Title: Danio rerio rras – RAS-related [Q4V9D8]

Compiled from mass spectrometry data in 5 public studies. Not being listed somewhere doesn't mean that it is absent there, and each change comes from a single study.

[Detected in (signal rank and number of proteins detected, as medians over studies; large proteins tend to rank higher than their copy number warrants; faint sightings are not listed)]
  PAC2 cells [rank 1700 of 6400 (1 study)]
  atrium [rank 2000 of 5300 (1 study)]
  ventricle [rank 2200 of 5000 (1 study)]
  larval trunk [rank 2600 of 5700 (1 study)]
  liver [rank 2500 of 5200 (1 study)]
  sperm [rank 2600 of 4700 (1 study)]